# Escherichia coli ghrA, Glyoxylate/hydroxypyruvate reductase A

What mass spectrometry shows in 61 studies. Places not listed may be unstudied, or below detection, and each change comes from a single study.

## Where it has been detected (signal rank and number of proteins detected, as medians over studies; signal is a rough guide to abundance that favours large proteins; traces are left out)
• cultured cells (Escherichia coli with Piromyces finnis)  rank 290 of 1600 (1 study)
• cultured cells  rank 750 of 1800 (55 studies, middle half 570 to 950)
• cultured cells (Escherichia coli with Escherichia virus T7)  rank 1100 of 2700 (1 study)
• cultured cells (Escherichia coli with Escherichia phage hildybeyeler)  rank 1100 of 2400 (1 study)
• biofilm  rank 1300 of 2400 (1 study)
• biofilm (Proteus mirabilis with Escherichia coli)  rank 2700 of 5300 (1 study)
• biofilm (Proteus mirabilis with Escherichia coli with Enterococcus faecalis)  rank 3100 of 5700 (1 study)

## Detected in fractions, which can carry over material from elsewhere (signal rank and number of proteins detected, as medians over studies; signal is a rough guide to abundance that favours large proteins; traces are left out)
• cultured cells, soluble fraction  rank 350 of 2100 (1 study)

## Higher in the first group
• L31 deletion vs wild type [Escherichia coli K-12 MG1655 cells]: 1.8x (n=3)
• dnaKJ deletion vs wild type [Escherichia coli MG1655 cells grown in LB]: 1.7x (n=2)
• dnaKJ and lon deletion vs wild type [Escherichia coli MG1655 cells grown in LB]: 1.6x (n=2)
• CP4-57 prophage deletion vs wild type, mid-log in LB [Escherichia coli BW25113 cultures]: 1.7x (n=3)
• ssrA deletion vs wild type, mid-log in LB [Escherichia coli BW25113 cultures]: 1.8x (n=3)
• CP4-57 prophage deletion vs wild type, both with pMW118 vector [Escherichia coli BW25113 cultures carrying the pMW118 vector]: 1.7x (n=3)
• ssrA deletion vs wild type, both with pMW118 vector [Escherichia coli BW25113 cultures carrying the pMW118 vector]: 1.9x (n=3); this study has 2 more such comparisons
• periplasmic hGH production (DsbA signal peptide) vs empty vector [Escherichia coli W3110 Δrha cells carrying a rhamnose-inducible expression vector, grown in LB]: 1.6x (n=3)
• aerobic vs anaerobic growth, wild type [Escherichia coli K-12 MG1655 cells grown in MOPS glucose minimal medium]: 1.9x (n=3)
• hfq deletion vs wild type [Escherichia coli K-12 MG1655 cells grown in Gutnick minimal medium and nitrogen-starved for 24 h]: 1.5x (n=3)
• mnmA deletion vs wild type [Escherichia coli BW25113 cells grown anaerobically in LB with nitrate]: 1.8x (n=3)
• evolved K4Me2 vs K4e parental strain, during mevalonate production [engineered formatotrophic Escherichia coli K4 strains carrying the mevalonate pathway plasmid]: 1.6x (n=4)
• K4M* strain vs K4e parental strain [engineered formatotrophic Escherichia coli K4 strains]: 2.3x (n=3)
• evolved K4Me1 vs K4e parental strain [engineered formatotrophic Escherichia coli K4 strains]: 2.1x (n=3)
• evolved K4Me2 vs K4e parental strain [engineered formatotrophic Escherichia coli K4 strains]: 2.4x (n=3)

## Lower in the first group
• 90 min outgrowth vs stationary phase (0 min) [Escherichia coli K-12 cells growing in LB]: 5.9x (n=2)
• corramycin (0.125x MIC) vs DMSO [Escherichia coli ATCC 25922 cells grown in LB to early stationary phase]: 1.5x (n=4)